**LOC100812202 – ACT domain-containing protein, Glycine max [I1K3R3]**

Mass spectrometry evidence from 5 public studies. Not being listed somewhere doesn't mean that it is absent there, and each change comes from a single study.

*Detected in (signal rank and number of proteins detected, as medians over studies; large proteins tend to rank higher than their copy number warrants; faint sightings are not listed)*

  radicle [no. 750 of 3100 (1 study)]
  root [no. 1100 of 5500 (1 study)]
  leaf [no. 1300 of 4500 (2 studies, 1100 to 1400)]
  alternative protein food [no. 1300 of 4300 (1 study)]